ABCC11, ATP-binding cassette sub-family C member 11 in Homo sapiens

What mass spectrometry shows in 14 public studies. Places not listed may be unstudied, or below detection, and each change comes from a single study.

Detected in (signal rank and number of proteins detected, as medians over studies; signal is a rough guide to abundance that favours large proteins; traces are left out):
BE(2)-C cells; no. 970 of 3500 (1 study)
T-47D cells; no. 2500 of 3600 (1 study)
MV4-11 cells; no. 3800 of 8100 (2 studies, 1500 to 6000)
A549-ACE2 cells (Homo sapiens with Severe acute respiratory syndrome-related coronavirus); no. 3200 of 5700 (1 study)
A549-ACE2 cells; no. 3300 of 5700 (1 study)
induced pluripotent stem cells; no. 4600 of 7900 (2 studies, 4200 to 5000)
BT-474 cells; no. 3900 of 5600 (1 study)
Caco-2 cells (Homo sapiens with Severe acute respiratory syndrome coronavirus 2); no. 4700 of 7400 (1 study)
Caco-2 cells; no. 4800 of 7400 (1 study)

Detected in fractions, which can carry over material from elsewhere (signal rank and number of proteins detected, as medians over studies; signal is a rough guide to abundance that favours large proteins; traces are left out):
ascites, extracellular vesicles; no. 700 of 2900 (1 study)

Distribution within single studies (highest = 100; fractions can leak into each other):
T47D cells 100, HCC1419 cells 59, MDA-MB-157 cells 32, CAL-51 cells 25, down to SUM149PT cells 20

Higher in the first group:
human KOLF2.1J iPSCs differentiated into neurons in culture | day 7 of neuronal differentiation vs undifferentiated iPSCs | 2.7-fold (n=5)
human KOLF2.1J iPSCs differentiated into neurons in culture | day 10 of neuronal differentiation vs undifferentiated iPSCs | 5.4-fold (n=5)
human KOLF2.1J iPSCs differentiated into neurons in culture | day 14 of neuronal differentiation vs undifferentiated iPSCs | 7.1-fold (n=5)
human KOLF2.1J iPSCs differentiated into neurons in culture | day 21 of neuronal differentiation vs undifferentiated iPSCs | 8.4-fold (n=5)
human KOLF2.1J iPSCs differentiated into neurons in culture | day 28 of neuronal differentiation vs undifferentiated iPSCs | 8.9-fold (n=5)

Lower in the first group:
human MCF7 breast cancer cells | co-culture with MDA-MB-231 cells (24 h, Transwell) vs culture alone | 1.4-fold (n=3)
human NCI-H1944 lung adenocarcinoma cells | IFN-γ (48 h) vs no IFN-γ, both with PTP4A1 siRNA | 1.3-fold (n=3)

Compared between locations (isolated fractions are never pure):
human neural stem cells | nucleus vs whole cell input | 1.9-fold higher (n=4)
human neural stem cells | nucleus vs cytosol | 2-fold higher (n=4)